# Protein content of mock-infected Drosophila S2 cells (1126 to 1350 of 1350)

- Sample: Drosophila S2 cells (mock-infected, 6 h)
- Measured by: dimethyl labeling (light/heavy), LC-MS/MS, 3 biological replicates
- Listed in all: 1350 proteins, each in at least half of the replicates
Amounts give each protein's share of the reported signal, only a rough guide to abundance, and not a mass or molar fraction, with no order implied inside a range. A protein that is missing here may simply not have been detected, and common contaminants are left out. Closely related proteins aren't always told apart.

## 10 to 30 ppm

| Gene name | Name |
| --- | --- |
| Acph-1 | acid phosphatase |
| Acsf2 | Medium-chain acyl-CoA ligase ACSF2, mitochondrial |
| Akt | RAC serine/threonine-protein kinase |
| Alsin2 | Putative RNA-binding protein Alsin2 |
| anon-21Cb | IP13529p |
| aPKC | Atypical protein kinase C |
| Arc2 | Activity-regulated cytoskeleton associated protein 2 |
| Art4 | Probable histone-arginine methyltransferase CARMER |
| Atox1 | Copper transport protein ATOX1 |
| Bap60 | Brahma-associated protein of 60 kDa |
| BcDNA:RE44624 | Uncharacterized protein, isoform B |
| Bdbt | Protein Bride of doubletime |
| BubR1 | Bub1-related kinase |
| bys | Bystin |
| CG11334 | Methylthioribose-1-phosphate isomerase |
| CG11779-RB | Mitochondrial import inner membrane translocase subunit TIM44 |
| CG15014 | THUMP domain-containing protein 1 homolog |
| CG32920 | RE23139p1 |
| CG4968 | Ubiquitin thioesterase otubain-like |
| CG5382 | Zinc finger protein-like 1 homolog |
| CG5412 | Esterase CG5412 |
| CG8858 | Proteasome-associated protein ECM29 homolog |
| CG9132 | NECAP-like protein CG9132 |
| chb | CLIP-associating protein |
| Chrac-14 | DNA polymerase epsilon subunit 3 |
| CkIalpha | Casein kinase I isoform alpha |
| clone 1.14 | Titin |
| ClpP | ATP-dependent Clp protease proteolytic subunit |
| CoRest | REST corepressor |
| Cpsf160 | Cleavage and polyadenylation specificity factor subunit 1 |
| CstF64 | Cleavage stimulation factor 64 kD subunit |
| csul | Protein arginine N-methyltransferase 5 |
| Cul3 | Cullin 3, isoform C |
| cyri | GH09096p |
| DCTN1-p150 | Dynactin subunit 1 |
| DCTN3-p24 | CG9893 protein |
| Dis3 | Exosome complex exonuclease RRP44 |
| dlg1 | Disks large 1 tumor suppressor protein |
| Dlic | Dynein light intermediate chain |
| Dmel\CG10286 | GH12023p |
| Dmel\CG11771 | LD37516p |
| Dmel\CG11964 | LD41978p |
| Dmel\CG13887 | Endoplasmic reticulum transmembrane protein |
| Dmel\CG15019 | GEO12024p1 |
| Dmel\CG1648 | GH20817p |
| Dmel\CG1671 | LD47550p |
| Dmel\CG1677 | FI03239p |
| Dmel\CG1703 | ATP-binding cassette sub-family F member 1 |
| Dmel\CG17266 | Peptidyl-prolyl cis-trans isomerase |
| Dmel\CG17493 | Uncharacterized protein, isoform B |
| Dmel\CG3719 | EG:132E8.3 protein |
| Dmel\CG5068 | Protein phosphatase methylesterase 1 |
| Dmel\CG5958 | MIP26555p1 |
| Dmel\CG6195 | AT06125p |
| Dmel\CG9360 | RH17287p |
| Dmel\CG9643 | Protein-lysine N-methyltransferase CG9643 |
| Dmel\CG9775 | RE74585p |
| Dpit47 | DNA polymerase interacting tetratricopeptide repeat-containing, protein of 47 kDa |
| E(bx) | Nucleosome-remodeling factor subunit NURF301 |
| Enoph | Enolase-phosphatase E1 |
| Esyt2 | Extended synaptotagmin-like protein 2, isoform A |
| Etl1 | SWI/SNF-related matrix-associated actin-dependent regulator of chromatin subfamily A containing DEAD/H box 1 homolog |
| Fen1 | Flap endonuclease 1 |
| fmt | Fiery mountain, isoform B |
| fray | non-specific serine/threonine protein kinase |
| G6pd | Glucose-6-phosphate 1-dehydrogenase |
| Galk | GH11113p |
| Gclm | GCS light chain |
| Gnpnat | Probable glucosamine 6-phosphate N-acetyltransferase |
| Grasp65 | Grasp65 |
| GstE11 | Glutathione S transferase E11, isoform A |
| Heatr1 | HEAT repeat-containing protein 1 homolog |
| homer | Homer |
| Hrs | Hepatocyte growth factor-regulated tyrosine kinase substrate |
| Hsp70Bbb/Hsp70Bb/Hsp70Bc/… | Major heat shock 70 kDa protein Bbb |
| Ide | Insulin-degrading enzyme |
| Kdm5 | Lysine-specific demethylase 5 |
| l(2)k09913 | Lethal (2) k09913, isoform D |
| l(2)k14505 | Lethal (2) k14505, isoform A |
| l(3)80Fj | Lethal (3) 80Fj, isoform A |
| L2HGDH | L-2-hydroxyglutarate dehydrogenase, mitochondrial |
| Lon | Lon protease homolog, mitochondrial |
| Ltn1 | E3 ubiquitin-protein ligase listerin |
| lva | Protein lava lamp |
| M1BP | LD30467p |
| mask | Ankyrin repeat and KH domain-containing protein mask |
| mbo | Nuclear pore complex protein Nup88 |
| mip120 | Protein lin-54 homolog |
| Mpcp2 | Phosphate carrier protein, mitochondrial |
| mRpS29 | Small ribosomal subunit protein mS29 |
| mst | Protein misato |
| Mtp | Microsomal triacylglycerol transfer protein |
| Mtr4 | RNA helicase |
| Myo31DF | Unconventional myosin ID |
| Nfs1 | Cysteine desulfurase, mitochondrial |
| nst | Phosphoacetylglucosamine mutase |
| Nt5a | 5'-nucleotidase domain-containing protein 1 |
| Nup98-96 | Nuclear pore complex protein Nup98-Nup96 |
| p115 | General vesicular transport factor p115 |
| Pgm2a | Phosphoglucomutase 2a |
| PI31 | Proteasome inhibitor PI31 subunit |
| pins | LD33695p |
| poe | Protein purity of essence |
| Polr1G | Uncharacterized protein, isoform D |
| Ppt1 | Palmitoyl-protein thioesterase 1 |
| prod | Regulatory protein zeste |
| Prx4 | thioredoxin-dependent peroxiredoxin |
| PSMG1 | Proteasome assembly chaperone 1 |
| Pus7 | Pseudouridylate synthase 7 homolog |
| qm | Quemao, isoform C |
| Rab10 | LD39986p |
| Rab7 | Ras-related protein Rab7 |
| RAF2 | LD37257p |
| Ras85D | Ras-like protein 1 |
| Rb97D | Ribonucleoprotein RB97D |
| Rbf | Retinoblastoma family protein |
| Rcc1 | Regulator of chromosome condensation |
| Rcd-1 | CCR4-NOT transcription complex subunit 9 |
| RhoGAP92B | Rho GTPase-activating protein 92B |
| rig | Gem-associated protein 5 |
| rl | Mitogen-activated protein kinase ERK-A |
| Rnp4F | RNA-binding protein 4F |
| Rrp46 | FI06805p |
| Rs1 | RNA helicase |
| rumi | O-glucosyltransferase rumi |
| Sarm | NAD(+) hydrolase sarm1 |
| Sat | SD13446p |
| Sbds | Ribosome maturation protein SBDS |
| SdhB | Succinate dehydrogenase [ubiquinone] iron-sulfur subunit, mitochondrial |
| Sec22 | EG:34F3.8 protein |
| Sec24AB | Secretory 24AB, isoform A |
| Sf3b2 | LD45152p |
| sgll | pyridoxal 5'-phosphate synthase |
| Sin3A | Paired amphipathic helix protein Sin3a |
| sni | LD36273p |
| ssx | Protein sex-lethal |
| Stam | Jak pathway signal transduction adaptor molecule |
| swm | Zinc finger protein swm |
| sxc | UDP-N-acetylglucosamine--peptide N-acetylglucosaminyltransferase 110 kDa subunit |
| Synj | phosphoinositide 5-phosphatase |
| Tap42 | LD07294p |
| Tbc1d8-9 | TBC1 domain family member 8/9, isoform B |
| tmod | FI18705p1 |
| Trm1 | tRNA (guanine(26)-N(2))-dimethyltransferase |
| Trmt61 | tRNA (adenine(58)-N(1))-methyltransferase catalytic subunit TRMT61A |
| TTLL12 | LD38689p |
| twf | Twinfilin |
| twin | poly(A)-specific ribonuclease |
| Vap33 | VAMP-associated protein 33kDa, isoform A |
| vlc | RE52822p |
| woc | Without children, isoform A |
| Zasp52 | PDZ and LIM domain protein Zasp |

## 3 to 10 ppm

| Gene | Name |
| --- | --- |
| Acyp2 | Acylphosphatase-2 |
| Ank | Ankyrin, isoform B |
| Art3 | type I protein arginine methyltransferase |
| BcDNA.LD23634 | BcDNA.LD23634 |
| BG:DS09217.4 | Leucine carboxyl methyltransferase 1 |
| Cbp20 | Nuclear cap-binding protein subunit 2 |
| cg | Combgap, isoform F |
| CG11688 | Aminopeptidase |
| CG1218 | Histone PARylation factor 1-like |
| Cg17746 | protein-serine/threonine phosphatase |
| CLIP-190 | Restin homolog |
| Cog8 | Conserved oligomeric Golgi complex subunit 8 |
| dco | Discs overgrown protein kinase |
| DCP1 | Decapping protein 1, isoform A |
| Ddx1 | ATP-dependent RNA helicase Ddx1 |
| Dera | deoxyribose-phosphate aldolase |
| Dip-C | Xaa-Pro dipeptidase |
| Dmel\CG10343 | GM16226p |
| Dmel\CG10973 | LD28549p |
| Dmel\CG13185 | Midasin |
| Dmel\CG32109 | RE60105p |
| Dmel\CG3663 | Isochorismatase domain-containing protein 1 |
| Dmel\CG5377 | FI07666p |
| Dmel\CG6937 | RRM domain-containing protein |
| Dmel\CG7246 | RE67794p |
| eIF2Bepsilon | Translation initiation factor eIF2B subunit epsilon |
| Elp1 | Elongator complex protein 1 |
| Exo84 | Exocyst complex component 8 |
| fbl | pantothenate kinase |
| Gls | glutaminase |
| Golgin245 | Golgin-245 |
| Gp150 | Gp150 protein |
| Idgf6 | Imaginal disk growth factor 6 |
| LBR | Lamin-B receptor |
| Lis-1 | Lissencephaly-1 homolog |
| LSm3 | U6 snRNA-associated Sm-like protein LSm3 |
| Mms19 | MMS19 nucleotide excision repair protein |
| mRpS22 | GH07821p |
| Msp300 | Muscle-specific protein 300 kDa, isoform G |
| MTA1-like | Metastasis-associated protein MTA3 |
| Mybbp1A | Myb-binding protein 1A |
| Noc1 | Nucleolar complex protein 1 |
| noi | Splicing factor 3A subunit 3 |
| Npl4 | Nuclear protein localization protein 4 homolog |
| Ns2 | Nucleolar GTP-binding protein 2 |
| Ns3 | Large subunit GTPase 1 homolog |
| Nup75 | Nuclear pore complex protein Nup75 |
| Nup93-1 | Nuclear pore complex protein Nup93-1 |
| Ost1 | Dolichyl-diphosphooligosaccharide--protein glycosyltransferase subunit 1 |
| Ptcd3 | Small ribosomal subunit protein mS39 |
| Pvr | Receptor protein-tyrosine kinase |
| row | RE01954p |
| Sf3b6 | Splicing factor 3B subunit 6 |
| sip2 | Septin interacting protein 2, isoform A |
| Smyd4-4 | Protein-lysine N-methyltransferase SMYD4 |
| spag | RNA polymerase II-associated protein 3 |
| spg | Sponge, isoform D |
| spoon | GM14014p |
| Spt6 | Transcription elongation factor SPT6 |
| TBC1D23 | TBC1 domain family member 23 |
| Tdrd3 | Survival of motor neuron-related-splicing factor 30 |
| Unr | RNA-binding protein Unr |
| Usp47 | Ubiquitin carboxyl-terminal hydrolase 47 |
| vls | Protein valois |

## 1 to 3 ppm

| Symbol | Protein |
| --- | --- |
| 4E-T | Eukaryotic translation initiation factor 4E transporter |
| BcDNA:LD24586 | Ribosome biogenesis regulatory protein |
| Dmel\CG6567 | palmitoyl-protein hydrolase |
| Egm | Complex I assembly factor Egm, mitochondrial |
| gw | Protein Gawky |
| lqfR | Liquid facets-Related, isoform D |
| Rrp45 | Exosome complex component RRP45 |
| ush | Zinc finger protein ush |

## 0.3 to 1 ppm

| Gene name | Description |
| --- | --- |
| hyx | Hyrax |